Lipids of whole brain in wild-type male C57BL/6J mice, positive-ion LC-MS/MS [1-306 of 612]

Whole brains from young adult male C57BL/6J mice were extracted in a single methanol/chloroform phase. They were analysed by reversed-phase LC-MS/MS in positive-ion mode, which favours choline phospholipids, sphingomyelins, hexosylceramides and neutral lipids, and were annotated with MS-DIAL 4.

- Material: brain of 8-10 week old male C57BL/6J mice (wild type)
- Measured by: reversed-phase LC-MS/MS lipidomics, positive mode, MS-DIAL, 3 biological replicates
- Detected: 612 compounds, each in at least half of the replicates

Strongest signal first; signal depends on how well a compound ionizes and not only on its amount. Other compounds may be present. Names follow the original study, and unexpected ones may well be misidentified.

- PC 16:0_18:1
- PC 16:0_16:0
- PC 18:0_18:1
- PC 16:0_22:6
- PC 16:0_20:4
- PC 16:0_18:0
- PC 18:0_20:4
- PE 18:0_22:6
- PE 18:0_20:4
- PC 18:0_22:6
- SM 18:1;O2/18:0
- HexCer 18:1;O2/24:0;O
- PS 18:0_22:6
- PC 18:1_18:1
- PC 18:1_20:4
- PC 16:0_16:1
- HexCer 18:1;O2/24:0
- PE P-18:0/22:6
- PC 16:0_18:2
- PE P-16:0/22:6
- PC 18:1_22:6
- PS 18:0_18:1
- PI 38:4
- PC 14:0_16:0
- PE P-18:0/20:4
- SM 36:2;O2
- LPC 16:0
- PE 18:1_20:4
- PE 18:0_18:1
- PC 16:0_20:3
- PE 16:0_18:1
- PE 18:1_22:6
- HexCer 18:1;O2/24:1
- PE P-16:0/18:1
- PC O-34:1
- PE P-18:0/20:1
- PE P-18:1/18:1
- PC 24:0_18:1
- PE P-18:0/18:1
- PE 16:0_20:4
- PE P-18:1/20:4
- PE 18:1_18:1
- PE P-18:1/22:6
- PE 18:0_22:4
- PC 18:1_18:2
- HexCer 18:1;O2/22:0;O
- PS 18:0_20:4
- PC 17:0_18:1
- PI 36:4
- PC 22:0_18:1
- PC 22:6_22:6
- HexCer 18:0;O2/24:0;O
- PE P-16:0/20:4
- LPC 18:0
- HexCer 18:1;O2/25:0;O
- SM 18:1;O2/24:1
- HexCer 18:0;O2/24:0
- PC 15:0_16:0
- PE P-16:0/22:4
- PI 38:5
- PC O-32:0
- HexCer 18:1;O2/23:0;O
- PC 16:0_17:1
- DG 18:0_18:1
- PE P-18:0/22:4
- PC 18:0_20:1
- PE 38:4
- SM 18:1;O2/24:0
- PC 16:0_17:0
- PS 18:1_18:1
- PC 18:1_20:1
- PC 38:6
- PC 20:4_22:6
- LPE 18:0
- SM 38:1;O2
- PS 18:0_22:4
- LPC 18:1
- PC 16:0_22:4
- PC 18:2_22:6
- PC 18:1_24:1
- PC 18:0_20:3
- PE P-18:0/22:1
- PC O-32:1
- HexCer 18:1;O2/24:1;O
- PS 16:0_18:1
- Cer 18:1;O2/18:0
- PC 40:4
- HexCer 18:0;O2/22:0;O
- PC 18:0_22:5
- HexCer 18:1;O2/26:0;O
- HexCer 18:1;O2/18:0
- HexCer 18:1;O2/23:0
- LPE 22:6
- Cholesterol
- PE P-18:1/20:1
- PC 34:0
- DG 16:0_18:1
- HexCer 18:1;O2/26:3
- PC 36:1
- PG 16:0_18:1
- SM 18:0;O2/24:1
- SHexCer 18:1;O2/24:1
- PC O-34:2
- PC 16:0_20:5
- CAR 16:0
- PC 36:4
- DG 18:0_20:1
- DG 18:0_20:4
- PE 44:10
- PC 16:1_22:6
- PS 18:1_22:6
- LPE 20:4
- PC 18:0_20:2
- PC 38:3
- HexCer 18:1;O2/18:0;O
- PS 22:6_22:6
- SHexCer 18:1;O2/18:0
- PC 34:1
- SM 36:0;O2
- PE P-18:1/22:1
- PS 44:10
- CAR 18:1
- PC 20:1_22:6
- HexCer 18:1;O2/20:0;O
- PI 38:6
- HexCer 18:1;O2/22:0
- PC 40:6
- PE P-18:0/20:3
- LPE 18:1
- Sphingosine
- PE 38:3
- PC O-40:9
- MGDG 16:0_20:1
- PE P-18:0/20:0
- Cer 18:1;O2/24:1
- PE 40:5
- PC 36:0
- PE 18:1_20:1
- HexCer 18:1;O2/25:0
- LPE O-18:1
- SM 42:3;O2
- PI 34:1
- PE P-18:1/20:2
- PC O-38:6
- PS 38:6
- PE P-18:0/16:0
- PI 34:0
- PC 32:0
- TG 16:0_16:0_18:1
- DG 16:0_18:0
- PE P-18:2/18:1
- LPE 16:0
- DG O-16:1/20:1
- PC 20:1_20:1
- PC 17:0_22:6
- PC 34:3
- DG 16:0_16:0
- TG 16:0_18:0_18:2
- SM 40:1;O2
- MGDG 16:0_23:0
- HexCer 18:1;O2/22:1
- PC 37:4
- DG 24:0_18:1
- TG 16:0_18:1_18:2
- SHexCer 18:1;O2/24:0
- LPC 20:4
- MGDG 16:0_18:0
- PI 36:1
- BMP 22:6_22:6
- PE 18:1_18:2
- PS 38:1
- DG 22:0_18:1
- HexCer 18:1;O2/26:1
- PC O-42:6
- PC 44:2
- PI 40:6
- PE 16:0_18:0
- Cer 20:2;O2/36:10
- TG 16:0_16:0_18:0
- SM 36:2;O3
- PE 38:6
- PE P-24:1/18:1
- CAR 18:0
- PC 38:0
- PS 38:2
- PC 30:0
- CE 20:4
- MGDG 24:0_18:1
- TG 16:0_18:1_22:6
- HexCer 18:0;O2/22:0
- LPE O-18:2
- PE P-17:0/22:6
- CE 22:6
- PG 18:0_20:4
- CL 38:5_40:7
- PC 42:1
- HexCer 18:1;O2/26:1;O
- PE P-18:1/20:3
- PE 40:11
- SM 22:0;O2/20:0
- DG O-18:2/20:1
- PC 36:2
- PC 44:1
- TG 14:0_16:0_18:0
- PE 16:1_18:1
- SHexCer 18:1;O2/22:0;O
- Cer 18:2;O2/18:0
- MGDG O-16:0_18:1
- LPE O-16:1
- PE P-20:3/20:1
- PC 32:2
- PC O-40:7
- PC 38:4
- HexCer 18:1;O2/22:1;O
- PC 38:5
- CAR 14:0
- PE 16:0_18:2
- DG O-18:0_18:1
- PC O-36:1
- MGDG O-16:0/20:0
- PE P-18:1/22:5
- PC O-42:4
- DG O-18:1/20:1
- PC O-36:2
- HexCer 18:1;O2/24:2
- PE 16:1_22:6
- LPC 22:6
- PE P-18:0/24:4
- PC 38:1
- PC 32:1
- PE P-16:0/20:3
- PS 38:5
- TG 16:0_16:0_22:6
- PE 36:5
- PC 34:2
- CL 36:3_36:3
- PE 18:0_20:1
- Cer 18:1;O2/24:0
- SM 40:2;O2
- PC 33:0
- PE 39:6
- PE 38:5
- TG 16:0_18:0_18:1
- PC 42:8
- PC 35:2
- TG 16:0_16:1_18:1
- DG 18:1_22:1
- CL 36:2_38:5
- PC O-44:5
- PE P-18:1/16:1
- SM 16:0;O2/19:1
- DG 18:1_24:1
- PC O-37:5
- HexCer 18:1;O2/20:0
- PE P-17:0/18:1
- PE P-18:1/20:5
- PG 16:0_20:4
- CL 38:6_40:7
- PS 22:5_22:6
- TG 16:0_18:1_20:2
- TG 18:1_18:1_18:2
- PC 40:1
- CE 18:2
- PC 37:6
- SHexCer 18:1;O2/22:0
- SHexCer 18:1;O2/18:0;O
- PE 40:1
- PG 16:0_16:0
- CL 36:2_36:2
- PE P-16:0/16:0
- PC O-33:0
- PG 40:6
- DG 16:0_22:6
- PC O-30:0
- DG 18:1_20:1
- PE P-18:2/22:6
- CL 36:2_36:3
- PC 37:2
- MGDG 18:1_24:1
- CL 38:5_38:5
- SM 42:2;O2
- PE P-20:3/18:1
- CL 36:3_38:5
- SM 18:1;O2/23:0
- TG 16:0_18:0_22:6
- PE O-42:10
- MGDG O-16:0_22:0
- CL 38:4_38:5
- PC 54:7
- TG 16:0_18:0_18:0
- DG O-18:1/22:4
- TG 18:1_18:2_18:2
- PE P-16:0/20:0
- HexCer 18:1;O2/24:2;O
- PE P-18:0/24:3
- Cer 20:1;O2/18:0
- CoQ9
- PE 42:8
- DG O-18:2_18:1
- PE O-42:5
- HexCer 18:1;O2/21:0;O
- MGDG O-19:1/22:1
- CL 40:7_40:7
- CL 36:3_36:4
- SM 40:0;O3
- CL 38:6_38:6

PC 16:0_18:1 and PC 16:0_16:0 give by far the strongest signals. Hydroxylated very-long-chain hexosylceramides, such as HexCer 18:1;O2/24:0;O, mark myelin galactosylceramides. Docosahexaenoate-rich PE and PE plasmalogens are also prominent.